## Klebsiella pneumoniae hcp (Hydroxylamine reductase)

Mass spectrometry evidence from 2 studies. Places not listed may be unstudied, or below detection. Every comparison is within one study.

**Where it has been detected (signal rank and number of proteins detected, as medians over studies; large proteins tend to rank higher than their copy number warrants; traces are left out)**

  cultured cells	#790 of 1200 (2 studies, 730 to 860)

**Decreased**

  human serum vs RPMI 1640 medium (2 h) — Klebsiella pneumoniae strain 03-311-0071 bacterial cultures — 2.9x (n=6)
  human serum vs RPMI 1640 medium (2 h) — Klebsiella pneumoniae strain AJ055 bacterial cultures — 4x (n=6)